## Small molecules in the liver of sedentary adult male F344 rats (negative-mode LC-MS)

Adult male Fischer 344 rats kept sedentary as controls in an eight-week treadmill endurance training study provided the liver analysed here. The controls were placed on a stationary treadmill on the same schedule as the trained rats. Liver powder was extracted and profiled by untargeted reversed-phase LC-MS in negative ion mode, which is suited to bile acids, fatty acids and other acidic metabolites.

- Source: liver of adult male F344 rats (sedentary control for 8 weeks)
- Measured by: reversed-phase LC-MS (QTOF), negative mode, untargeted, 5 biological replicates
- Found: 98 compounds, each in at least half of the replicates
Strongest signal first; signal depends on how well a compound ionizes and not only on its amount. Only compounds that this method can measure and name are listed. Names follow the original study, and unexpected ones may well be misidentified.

{"Name": "Taurocholic acid", "Detected in": "5/5"}
{"Name": "Glycocholic acid", "Detected in": "5/5"}
{"Name": "Glycohyocholic acid", "Detected in": "5/5"}
{"Name": "AMP", "Detected in": "5/5"}
{"Name": "FA 20:4", "Detected in": "5/5"}
{"Name": "Taurodeoxycholic acid", "Detected in": "5/5"}
{"Name": "FA 22:6", "Detected in": "5/5"}
{"Name": "EPA", "Detected in": "5/5"}
{"Name": "FA 18:2", "Detected in": "5/5"}
{"Name": "FA 18:1", "Detected in": "5/5"}
{"Name": "Tauro-alpha-muricholic acid or Tauro-beta-muricholic acid", "Detected in": "5/5"}
{"Name": "Tauro-alpha-muricholic acid", "Detected in": "5/5"}
{"Name": "Tauromuricholic acid", "Detected in": "5/5"}
{"Name": "FA 22:5", "Detected in": "5/5"}
{"Name": "Taurochenodeoxycholic acid", "Detected in": "3/5"}
{"Name": "FA 22:4", "Detected in": "5/5"}
{"Name": "Taurine", "Detected in": "5/5"}
{"Name": "FA 16:0", "Detected in": "5/5"}
{"Name": "FA 20:3", "Detected in": "5/5"}
{"Name": "Maleic acid", "Detected in": "5/5"}
{"Name": "Taurohyocholic acid", "Detected in": "5/5"}
{"Name": "Xanthosine", "Detected in": "5/5"}
{"Name": "Tauroursodeoxycholic acid", "Detected in": "5/5"}
{"Name": "FA 18:0", "Detected in": "5/5"}
{"Name": "Uric acid", "Detected in": "5/5"}
{"Name": "Taurohyodeoxycholic acid", "Detected in": "5/5"}
{"Name": "Phenylalanine", "Detected in": "5/5"}
{"Name": "FA 18:3", "Detected in": "5/5"}
{"Name": "FA 16:1", "Detected in": "5/5"}
{"Name": "Malic acid", "Detected in": "5/5"}
{"Name": "Tryptophan", "Detected in": "5/5"}
{"Name": "Glutamine", "Detected in": "5/5"}
{"Name": "FA 20:2", "Detected in": "5/5"}
{"Name": "Glycoursodeoxycholic acid", "Detected in": "5/5"}
{"Name": "Glycohyodeoxycholic acid", "Detected in": "5/5"}
{"Name": "Lactic acid", "Detected in": "5/5"}
{"Name": "Sphingosine 1-phosphate", "Detected in": "5/5"}
{"Name": "Citric acid", "Detected in": "5/5"}
{"Name": "Succinic acid", "Detected in": "5/5"}
{"Name": "FA 20:1", "Detected in": "5/5"}
{"Name": "Tyrosine", "Detected in": "5/5"}
{"Name": "Glycodeoxycholic acid", "Detected in": "5/5"}
{"Name": "Histidine", "Detected in": "5/5"}
{"Name": "Uridine", "Detected in": "5/5"}
{"Name": "FA 14:0", "Detected in": "5/5"}
{"Name": "Glycochenodeoxycholic acid", "Detected in": "5/5"}
{"Name": "gamma-Glutamylleucine", "Detected in": "5/5"}
{"Name": "2-Hydroxybutyric acid", "Detected in": "5/5"}
{"Name": "alpha-Muricholic acid", "Detected in": "5/5"}
{"Name": "Glutamic acid", "Detected in": "5/5"}
{"Name": "FA 22:3", "Detected in": "5/5"}
{"Name": "FA 17:0", "Detected in": "5/5"}
{"Name": "Aspartic acid", "Detected in": "5/5"}
{"Name": "Hippuric acid", "Detected in": "5/5"}
{"Name": "3-Hydroxybutyric acid", "Detected in": "5/5"}
{"Name": "N-Methylaspartic acid", "Detected in": "5/5"}
{"Name": "FA 18:4", "Detected in": "5/5"}
{"Name": "FA 14:2", "Detected in": "5/5"}
{"Name": "omega-Muricholic acid", "Detected in": "5/5"}
{"Name": "FA 19:1", "Detected in": "5/5"}
{"Name": "beta-Muricholic acid", "Detected in": "5/5"}
{"Name": "FA 14:1", "Detected in": "5/5"}
{"Name": "FA 14:0;O", "Detected in": "5/5"}
{"Name": "Deoxycholic acid", "Detected in": "5/5"}
{"Name": "FA 15:0", "Detected in": "5/5"}
{"Name": "N-Acetylleucine", "Detected in": "5/5"}
{"Name": "Serine", "Detected in": "5/5"}
{"Name": "Hydroxyphenyllactic acid", "Detected in": "5/5"}
{"Name": "FA 24:1", "Detected in": "5/5"}
{"Name": "Glutaric acid", "Detected in": "5/5"}
{"Name": "FA 20:0", "Detected in": "5/5"}
{"Name": "FA 17:1;O2", "Detected in": "5/5"}
{"Name": "FA 12:0;O", "Detected in": "5/5"}
{"Name": "Hyodeoxycholic acid", "Detected in": "5/5"}
{"Name": "Ursodeoxycholic acid", "Detected in": "5/5"}
{"Name": "3-Hydroxybenzoic acid", "Detected in": "5/5"}
{"Name": "Indoleacrylic acid", "Detected in": "5/5"}
{"Name": "3-Methyl-2-oxopentanoic acid", "Detected in": "5/5"}
{"Name": "Citramalic acid", "Detected in": "5/5"}
{"Name": "4-Methyl-2-oxopentanoic acid", "Detected in": "5/5"}
{"Name": "gamma-Glutamylisoleucine", "Detected in": "5/5"}
{"Name": "Phenylacetic acid", "Detected in": "5/5"}
{"Name": "FA 24:0", "Detected in": "5/5"}
{"Name": "cis-Aconitic acid", "Detected in": "5/5"}
{"Name": "FA 10:0;O", "Detected in": "5/5"}
{"Name": "FA 12:1", "Detected in": "5/5"}
{"Name": "Threonine", "Detected in": "5/5"}
{"Name": "FA 22:0", "Detected in": "5/5"}
{"Name": "Phenylacetylglutamine", "Detected in": "5/5"}
{"Name": "Phenyllactic acid", "Detected in": "5/5"}
{"Name": "FA 8:0;O", "Detected in": "5/5"}
{"Name": "Methyl 3-hydroxybenzoate", "Detected in": "5/5"}
{"Name": "N-Acetylphenylalanine", "Detected in": "5/5"}
{"Name": "Kynurenic acid", "Detected in": "5/5"}
{"Name": "Indolelactic acid", "Detected in": "5/5"}
{"Name": "Chenodeoxycholic acid", "Detected in": "5/5"}
{"Name": "Deoxycytidine", "Detected in": "5/5"}
{"Name": "Cholic acid", "Detected in": "3/5"}

Taurocholic acid far outranks everything else, and taurine conjugates, including the rodent-typical tauromuricholic acids, make up much of the top of the list. Glycocholic and glycohyocholic acid have the same value, as do two of the tauromuricholic annotations, which suggests isomers that were not separated. Arachidonic, docosahexaenoic and eicosapentaenoic acid are prominent among the free fatty acids.